Mus musculus Slc6a17 – Sodium-dependent neutral amino acid transporter SLC6A17 [Q8BJI1]

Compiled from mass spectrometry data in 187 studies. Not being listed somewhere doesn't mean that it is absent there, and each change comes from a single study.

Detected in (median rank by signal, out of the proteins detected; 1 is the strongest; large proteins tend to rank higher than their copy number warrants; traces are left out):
* frontal cortex: rank 590 of 5400 (2 studies, 530 to 660)
* MIN6 cells: rank 890 of 8300 (1 study)
* medial prefrontal cortex: rank 500 of 2400 (1 study)
* olfactory bulb: rank 830 of 4800 (2 studies, 600 to 1100)
* dentate gyrus: rank 740 of 3800 (2 studies, 600 to 880)
* thalamus: rank 960 of 5200 (2 studies, 630 to 1300)
* mixed forebrain culture: rank 780 of 3300 (1 study)
* cerebral cortex: rank 950 of 4800 (14 studies, middle half 780 to 1200)
* hippocampal graft (Homo sapiens with Mus musculus): rank 1200 of 7600 (1 study)
* hippocampal neurons: rank 1200 of 7300 (2 studies, 960 to 1400)
* striatum: rank 1000 of 5400 (8 studies, middle half 820 to 1300)
* hippocampus: rank 930 of 4300 (42 studies, middle half 790 to 1200)
* prefrontal cortex: rank 1100 of 5600 (4 studies, 1000 to 1400)
* corpus callosum: rank 1100 of 5100 (2 studies, 990 to 1200)
* midbrain: rank 1100 of 5100 (1 study)
* brain: rank 1100 of 5100 (41 studies, middle half 950 to 1500)
* cortex: rank 940 of 3400 (4 studies, 600 to 1200)
* caudate putamen: rank 640 of 1500 (1 study)
* nucleus accumbens: rank 740 of 1900 (3 studies, 560 to 1300)
* hypothalamus: rank 1100 of 3900 (9 studies, middle half 890 to 1400)
* primary neurons: rank 1700 of 9200 (1 study)
* medial forebrain bundle: rank 720 of 1500 (1 study)
* ventral mesencephalon: rank 730 of 1500 (1 study)
* cerebellum: rank 1400 of 4500 (10 studies, middle half 1200 to 1600)
* cultured hippocampal neurons: rank 1400 of 4400 (1 study)
* brainstem: rank 1600 of 5000 (2 studies, 1200 to 2000)
* ventral tegmental area: rank 1500 of 3200 (1 study)
* hippocampal CA pyramidal cell layer: rank 1600 of 3800 (1 study)
* motor cortex: rank 1200 of 2100 (1 study)
* cortical neurons: rank 2400 of 6500 (4 studies, 970 to 3000)
* retina: rank 2200 of 5400 (6 studies, 1500 to 2700)
* brain endothelial cells: rank 2600 of 7200 (1 study)
* spinal cord: rank 1800 of 3400 (4 studies, 1500 to 2800)
* dentate gyrus granule cell layer: rank 2000 of 3700 (1 study)
* Purkinje cells: rank 1700 of 2600 (1 study)
* dorsal root ganglion: rank 3000 of 7900 (3 studies, 2900 to 5200)
* circle of Willis: rank 2200 of 4000 (1 study)
* forebrain: rank 2400 of 4700 (2 studies, 1200 to 3500)
* neural retina: rank 3000 of 6200 (2 studies, 2700 to 3300)
* cortico-hippocampal neurons: rank 2600 of 3800 (1 study)
* forebrain excitatory neurons: rank 2900 of 4700 (1 study)
* pancreatic islets: rank 4500 of 8500 (2 studies, 3400 to 5700)

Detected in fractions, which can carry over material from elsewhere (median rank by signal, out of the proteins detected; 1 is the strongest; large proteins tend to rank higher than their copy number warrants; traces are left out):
* brain, extracellular vesicles: rank 160 of 2100 (3 studies, 85 to 370)
* forebrain, integral membranes: rank 320 of 1900 (1 study)
* brain, membranes: rank 460 of 3900 (3 studies, 360 to 700)
* striatum synaptosomes, synaptosomes: rank 390 of 2500 (1 study)
* striatum, synaptosomes: rank 730 of 7800 (1 study)
* brain, synaptic vesicles: rank 500 of 3100 (1 study)
* hippocampus, P2 membrane fraction: rank 500 of 2900 (1 study)
* cerebral cortex, synaptoneurosomes: rank 720 of 5500 (2 studies, 660 to 790)
* hippocampus, FACS-sorted mossy fiber synaptosomes: rank 490 of 2400 (1 study)
* hippocampus, synaptosomes: rank 700 of 4900 (4 studies, 560 to 960)
* striatum, synaptic membranes: rank 530 of 2700 (2 studies, 460 to 590)
* hippocampus, autophagic vesicles: rank 470 of 1800 (1 study)
* brain, synaptosomes: rank 470 of 1800 (1 study)
* hippocampus, synaptic membranes: rank 610 of 2900 (1 study)
* brain, synaptoneurosomes: rank 750 of 4300 (1 study)
* cerebral cortex, synaptosomes: rank 960 of 6400 (2 studies, 890 to 1000)
* synaptosomes: rank 660 of 3000 (1 study)
* frontal cortex, synaptosomes: rank 650 of 2800 (1 study)
* prefrontal cortex, synaptic membranes: rank 700 of 3100 (1 study)
* hippocampus, cytosol: rank 1200 of 7800 (1 study)
* cortical neuron neurites, neurites: rank 1000 of 4500 (1 study)
* cerebellum, synaptic membranes: rank 860 of 3000 (1 study)
* cerebral cortex, cytosol: rank 1600 of 8200 (1 study)
* retina, membranes: rank 1200 of 4200 (1 study)

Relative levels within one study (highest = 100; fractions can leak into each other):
* brain 100, liver 27, kidney 20
* brain 100, liver 15, kidney 13
* brain 100
* dorsal spinal cord 100, dorsal root ganglion 13

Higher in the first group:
* 4 weeks vs 1 week of age [brain of C57BL/6J mice]: 3.4-fold (n=9)
* beta-cell Vps41 knockout vs floxed control [pancreatic islets of female mice]: 4.8-fold (n=3)

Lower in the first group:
* day 3 vs day 0 of reprogramming, CYLD-deficient [mouse embryonic fibroblasts and early iPSC colonies during reprogramming with Yamanaka factors]: 1.8-fold (n=3)

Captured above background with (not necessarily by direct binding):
* astrocyte TurboID endfoot pull-down vs tdTomato control pull-down, both LPS-injected [streptavidin pull-downs of biotinylated proteins from isolated cortical blood vessels of adult mice with astrocyte-specific AAV expression]: quantified only in TurboID LPS (n=3)
* APEX2 labeling vs APEX2-negative control [streptavidin pull-downs from medial forebrain bundle of adult mice with APEX2 expressed in dopaminergic neurons]: quantified only in MFB APEX2 (n=4)

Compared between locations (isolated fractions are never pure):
* brain capillary fraction vs whole brain lysate [Mus musculus]: 3.5-fold lower (n=4)
* isolated brain endothelial cells vs full brain tissue [Mus musculus]: 140-fold lower (n=4)
* dorsal spinal cord vs dorsal root ganglia [Mus musculus]: 7.6-fold higher (n=6)
* kidney vs brain [Mus musculus]: 5.1-fold lower (n=2)
* kidney vs brain [Mus musculus]: 7.6-fold lower (n=2)
* liver vs brain [Mus musculus]: 3.7-fold lower (n=2)
* liver vs brain [Mus musculus]: 6.8-fold lower (n=2)

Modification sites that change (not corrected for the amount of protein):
* S13+S20 phosphorylation (Q8BJI1): TrkC D240A;D242A knock-in vs wild type [hippocampus of 4-week-old mice]: 1.3-fold higher (n=4)
* S665 phosphorylation (Q8BJI1): P301S (PS19) tauopathy model vs wild type [brain (anterior left hemisphere) of mice]: 2-fold higher (n=4)
* S665 phosphorylation (Q8BJI1): TrkC D240A;D242A knock-in vs wild type [hippocampus of 4-week-old mice]: 1.3-fold higher (n=4)
* S701 phosphorylation (Q8BJI1): high KCl (56 mM, 5 min) vs low KCl (5.6 mM, 5 min) [cultured hippocampal neurons from mouse embryos (DIV21)]: 1.4-fold lower (n=4)
* S721 and/or T722 phosphorylation (Q8BJI1): high KCl (56 mM, 5 min) vs low KCl (5.6 mM, 5 min) [cultured hippocampal neurons from mouse embryos (DIV21)]: 1.6-fold lower (n=4)
* T700 phosphorylation (Q8BJI1): high KCl (56 mM, 5 min) vs low KCl (5.6 mM, 5 min) [cultured hippocampal neurons from mouse embryos (DIV21)]: 1.6-fold lower (n=4)
* T8 phosphorylation (Q8BJI1): TrkC D240A;D242A knock-in vs wild type [cortex of 4-6 week-old mice]: 2.1-fold lower (n=4)